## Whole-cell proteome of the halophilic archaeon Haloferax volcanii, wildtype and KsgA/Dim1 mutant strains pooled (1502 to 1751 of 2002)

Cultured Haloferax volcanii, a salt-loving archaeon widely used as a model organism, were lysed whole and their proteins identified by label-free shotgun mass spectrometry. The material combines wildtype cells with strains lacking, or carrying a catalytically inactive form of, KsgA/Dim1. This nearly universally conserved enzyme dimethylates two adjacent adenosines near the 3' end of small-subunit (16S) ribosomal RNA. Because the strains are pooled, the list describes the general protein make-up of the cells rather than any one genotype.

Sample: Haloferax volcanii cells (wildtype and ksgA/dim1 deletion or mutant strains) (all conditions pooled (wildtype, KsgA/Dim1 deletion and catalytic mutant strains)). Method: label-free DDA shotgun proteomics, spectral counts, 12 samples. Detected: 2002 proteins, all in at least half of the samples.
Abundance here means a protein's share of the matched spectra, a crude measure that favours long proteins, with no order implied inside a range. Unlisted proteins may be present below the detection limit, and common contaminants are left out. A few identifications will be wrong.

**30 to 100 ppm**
- aglD Glycosyltransferase AglD
- aglJ Glycosyltransferase AglJ
- cdrS Transcriptional regulator CdrS
- flgA1 Flagellin A1
- HVO_0039 DNA repair helicase Rad3
- HVO_0085 GlnK-type ammonia transport regulator
- HVO_0103 Uncharacterized protein
- HVO_0143 PhzF family protein
- HVO_0146 probable archaetidylserine decarboxylase
- HVO_0154 Lipoprotein
- HVO_0162 peptidase M48 family protein
- HVO_0192 DUF7979 domain-containing protein
- HVO_0201 GNAT family acetyltransferase
- HVO_0215 iron-sulfur protein (4Fe-4S)
- HVO_0219 conditioned medium-induced protein 4
- HVO_0223 Uncharacterized protein
- HVO_0231 uracil-DNA glycosylase
- HVO_0266 UPF0395 family protein
- HVO_0294 mannose-1-phosphate guanylyltransferase
- HVO_0330 DUF502 family protein
- HVO_0339 tRNA(Ile2) 2-agmatinylcytidine synthetase TiaS
- HVO_0380 Uncharacterized protein
- HVO_0396 FAD-dependent oxidoreductase (homolog to geranylgeranyl reductase)
- HVO_0398 MarR family transcriptional regulator
- HVO_0414 peptidase M24 family protein
- HVO_0437 protein translocase subunit SecG
- HVO_0462 cytochrome bd ubiquinol oxidase subunit I
- HVO_0493 HTH domain protein
- HVO_0494 Lipoprotein
- HVO_0506 ABC-type transport system ATP-binding/permease protein
- HVO_0507 creatininase
- HVO_0514 DUF309 family protein
- HVO_0564 ABC-type transport system periplasmic substrate-binding protein (probable substrate maltose)
- HVO_0565 ABC-type transport system ATP-binding protein (probable substrate maltose)
- HVO_0571 Glyoxalase domain protein
- HVO_0576 HxlR family transcription regulator
- HVO_0583 CopG/DZR domain protein
- HVO_0589 adenosylcobinamide-phosphate guanylyltransferase
- HVO_0592 adenosylcobinamide amidohydrolase
- HVO_0634 Orc1-type DNA replication protein
- HVO_0644 2-isopropylmalate synthase / (R)-citramalate synthase
- HVO_0648 DUF2070 family protein
- HVO_0652 KEOPS complex subunit Pcc1
- HVO_0655 GalE family epimerase/dehydratase
- HVO_0668 2-oxoacid dehydrogenase E1 component beta subunit
- HVO_0690 chromosome segregation and condensation protein ScpA
- HVO_0691 DUF8108 domain-containing protein
- HVO_0712 shikimate dehydrogenase (nonfunctional)
- HVO_0721 PHP domain protein
- HVO_0722 DUF457 family protein
- HVO_0764 Luciferase
- HVO_0772 NP_1176A family transcription regulator
- HVO_0796 ABC-type transport system periplasmic substrate-binding protein (probable substrate iron/cobalamin)
- HVO_0802 NfeD domain protein
- HVO_0811 aspartate 1-decarboxylase
- HVO_0825 halocyanin
- HVO_0865 FkbM family methyltransferase
- HVO_0873 PgpA domain protein
- HVO_0907 cox-type terminal oxidase subunit I
- HVO_0920 homolog to Rieske iron sulfur protein
- HVO_0948 UspA domain protein
- HVO_0976 5-(carboxyamino)imidazole ribonucleotide synthase
- HVO_0984 NADH dehydrogenase-like complex subunit J2
- HVO_0989 Uncharacterized protein
- HVO_1011 Thioredoxin domain protein
- HVO_1017 ketosamine kinase domain protein
- HVO_1032 probable S-adenosylmethionine-dependent methyltransferase
- HVO_1033 type IV pilus biogenesis complex membrane subunit
- HVO_1034 type IV pilus biogenesis complex ATPase subunit
- HVO_1065 Mrp-type sodium/proton antiporter system subunit E
- HVO_1071 Uncharacterized protein
- HVO_1092 ribonuclease P protein component 2
- HVO_1098 diaminopimelate decarboxylase
- HVO_1146 KEOPS complex Pcc1-like subunit
- HVO_1169 probable glycosyltransferase, type 1
- HVO_1176 Lipoprotein
- HVO_1179 homolog to NAD kinase
- HVO_1184 DUF1511 family protein
- HVO_1208 Uncharacterized protein
- HVO_1223 taxis sensor histidine kinase CheA
- HVO_1252 Uncharacterized protein
- HVO_1264 DUF304 domain protein
- HVO_1272 TrmB family transcription regulator
- HVO_1301 DUF87 domain protein
- HVO_1325 DUF7508 domain-containing protein
- HVO_1326 small CPxCG-related zinc finger protein
- HVO_1333 ATP-dependent DNA helicase
- HVO_1358 receiver box response regulator
- HVO_1359 small CPxCG-related zinc finger protein
- HVO_1368 beta-lactamase domain protein
- HVO_1423 homolog to phage PhiH1 repressor protein
- HVO_1438 YneT family protein
- HVO_1450 MaoC domain protein
- HVO_1460 enoyl-CoA hydratase
- HVO_1475 probable rRNA methyltransferase
- HVO_1487 galactokinase
- HVO_1512 Uncharacterized protein
- HVO_1535 HEWD domain-containing protein
- HVO_1537 Orc1-type DNA replication protein
- HVO_1549 DUF7992 domain-containing protein
- HVO_1554 TraB family protein
- HVO_1587 AMP-dependent synthetase/ligase domain-containing protein
- HVO_1588 cupin 2 barrel domain protein
- HVO_1591 Alpha/beta hydrolase fold protein
- HVO_1605 probable NhaC-type sodium/proton antiporter
- HVO_1620 XerC/D-like integrase
- HVO_1653 Uncharacterized protein
- HVO_1661 globin family protein
- HVO_1675 magnesium transport protein CorA
- HVO_1701 DUF123 domain protein
- HVO_1719 thioesterase domain protein
- HVO_1726 HTH domain protein
- HVO_1742 Plasmid pRiA4b Orf3-like domain-containing protein
- HVO_1755 Uncharacterized protein
- HVO_1762 DnaJ N-terminal domain / ferredoxin fusion protein
- HVO_1783 DUF7119 domain-containing protein
- HVO_1785 Uncharacterized protein
- HVO_1789 Uncharacterized protein
- HVO_1792 Lrp/AsnC family transcription regulator
- HVO_1792A DUF7967 domain-containing protein
- HVO_1809 isochorismatase family protein
- HVO_1811 sensor box histidine kinase
- HVO_1848_A small CPxCG-related zinc finger protein
- HVO_1849 probable M28 family peptidase (homolog to aminopeptidase YwaD)
- HVO_1869 Uncharacterized protein
- HVO_1876A Uncharacterized protein
- HVO_1889 PIN domain-containing protein
- HVO_1897 UPF0218 family protein
- HVO_1905 beta-lactamase domain protein
- HVO_1937 probable 5,10-methylenetetrahydrofolate reductase
- HVO_1938 small CPxCG-related zinc finger protein
- HVO_1945 DUF7096 domain-containing protein
- HVO_1987 signal peptide peptidase SppA
- HVO_2024 Uncharacterized protein
- HVO_2067 TetR family transcription regulator
- HVO_2073 TrmB family transcription regulator
- HVO_2079 RND superfamily permease
- HVO_2087 glycoside hydrolase family protein
- HVO_2092 IclR family transcription regulator
- HVO_2094 ABC-type transport system periplasmic substrate-binding protein
- HVO_2096 homolog to NAD-dependent epimerase/dehydratase
- HVO_2108 IclR family transcription regulator
- HVO_2115 probable oxidoreductase (aldo-keto reductase family protein)
- HVO_2127 M20 family amidohydrolase (homolog to indole-3-acetyl-aspartate hydrolase)
- HVO_2151 HTH-10 family transcription regulator
- HVO_2161 Secreted glycoprotein
- HVO_2188 phosphoribosylformylglycinamidine synthase subunit PurQ
- HVO_2220 transducer protein Htr38
- HVO_2232 KaiC-type circadian clock protein CirD
- HVO_2255 GIY-YIG domain-containing protein
- HVO_2318 tritrans,polycis-undecaprenyl-diphosphate synthase (geranylgeranyl-diphosphate specific)
- HVO_2344 HTH domain protein
- HVO_2363 probable NAD kinase (polyphosphate/ATP)
- HVO_2398 ABC-type transport system ATP-binding protein (probable substrate zinc)
- HVO_2409 NikR family transcription regulator
- HVO_2431 ABC-type transport system permease protein (probable substrate glutamine/glutamate/polar amino acids)
- HVO_2477 triphosphoribosyl-dephospho-CoA synthase
- HVO_2479 2-phospho-L-lactate transferase
- HVO_2482 HD family hydrolase
- HVO_2507 Lrp/AsnC family transcription regulator
- HVO_2521 DUF21/CBS domain protein
- HVO_2534 UspA domain protein
- HVO_2584 Uncharacterized protein
- HVO_2592 thioredoxin domain protein
- HVO_2598 polyphosphate kinase
- HVO_2604 GNAT family acetyltransferase
- HVO_2606 PQQ repeat protein
- HVO_2617 TrkA-C domain protein
- HVO_2645 molybdopterin adenylyltransferase
- HVO_2654 homolog to respiratory nitrate reductase b-type cytochrome subunit
- HVO_2655 Rieske-type [2Fe-2S] iron-sulfur protein
- HVO_2668 thiamine-phosphate synthase
- HVO_2676 HesB/IscA family iron-sulfur cluster assembly accessory protein
- HVO_2681 HTH domain protein
- HVO_2684 UspA domain protein
- HVO_2729 ferredoxin (3Fe-4S)(4Fe-4S), zinc-containing
- HVO_2745 mechanosensitive channel protein MscS
- HVO_2760 Uncharacterized protein
- HVO_2763 homolog to ribonuclease Z
- HVO_2766 ATP-dependent DNA helicase
- HVO_2772 rhodanese domain protein / beta-lactamase domain protein
- HVO_2775 DNA-directed RNA polymerase subunit K
- HVO_2814 DNA N-glycosylase
- HVO_2853 DUF309 family protein
- HVO_2893 DsrE domain protein
- HVO_2901 small CPxCG-related zinc finger protein
- HVO_2924 MOSC domain protein
- HVO_2930 GNAT family acetyltransferase
- HVO_2942 AbrB/MazE/SpoVT family DNA-binding domain-containing protein
- HVO_2954 HAD superfamily hydrolase
- HVO_2957 lipoate synthase
- HVO_2977 ArsA family ATPase
- HVO_2992 phosphoribosyl-AMP cyclohydrolase
- HVO_A0001 Orc1-type DNA replication protein
- HVO_A0009 probable S-adenosylmethionine-dependent methyltransferase
- HVO_A0027 HTH domain protein
- HVO_A0101 Uncharacterized protein
- HVO_A0121 HTH-10 family transcription regulator
- HVO_A0129 Uncharacterized protein
- HVO_A0130 PIN domain-containing protein
- HVO_A0135 HTH domain protein
- HVO_A0159 pyridoxal phosphate-dependent aminotransferase (probable aspartate aminotransferase)
- HVO_A0167 small CPxCG-related zinc finger protein
- HVO_A0189 Uncharacterized protein
- HVO_A0243 Uncharacterized protein
- HVO_A0251 HTH domain protein
- HVO_A0254 DUF234 domain protein
- HVO_A0256 DUF6788 domain-containing protein
- HVO_A0276 FGGY family carbohydrate kinase
- HVO_A0288 probable oxidoreductase (short-chain dehydrogenase family)
- HVO_A0335 DUF1028 family protein
- HVO_A0369 CopG domain protein
- HVO_A0377 hydantoin racemase
- HVO_A0395 Uncharacterized protein
- HVO_A0437 Uncharacterized protein
- HVO_A0440 DUF790 family protein
- HVO_A0463 ribonuclease H, type 1
- HVO_A0470 glyoxalase domain protein
- HVO_A0505 enoyl-CoA hydratase
- HVO_A0541 ABC-type transport system periplasmic substrate-binding protein
- HVO_A0556 small CPxCG-related zinc finger protein
- HVO_A0583 IclR family transcription regulator
- HVO_A0584 inosine-5'-monophosphate dehydrogenase
- HVO_A0587 receiver/sensor box protein
- HVO_A0616 TetR family transcription regulator
- HVO_A0626 C2H2-type domain-containing protein
- HVO_A0629 sensor box histidine kinase
- HVO_B0003 DUF336 family protein
- HVO_B0017 Uncharacterized protein
- HVO_B0029 D-xylose 1-dehydrogenase (NADP(+)) 2
- HVO_B0044 siderophore biosynthesis protein IucA
- HVO_B0056 probable ferredoxin (4Fe-4S)
- HVO_B0075 DUF917 family protein
- HVO_B0090 ABC-type transport system ATP-binding protein (probable substrate dipeptide/oligopeptide)
- HVO_B0142 ARM/HEAT repeat protein
- HVO_B0173 Smc-like protein Sph4
- HVO_B0223 TIM-barrel domain-containing protein
- HVO_B0283 HTH-10 family transcription regulator
- HVO_B0295 ABC-type transport system ATP-binding protein (probable substrate glycerol-3-phosphate)
- HVO_B0300 Uricase
- HVO_B0344 UspA domain protein
- HVO_B0354 Pentapeptide repeat domain protein
- HVO_B0375 Spo0M family protein
- HVO_B0381 thiamine biosynthesis/salvage protein TenA
- HVO_C0007 Type II toxin-antitoxin system HicB family antitoxin
- HVO_C0054 Tat (Twin-arginine translocation) pathway signal sequence domain protein
- HVO_C0077 sarcosine oxidase
- HVO_C0081 HTH domain protein
- nreA DNA repair protein NreA
- samp2 Small archaeal modifier protein 2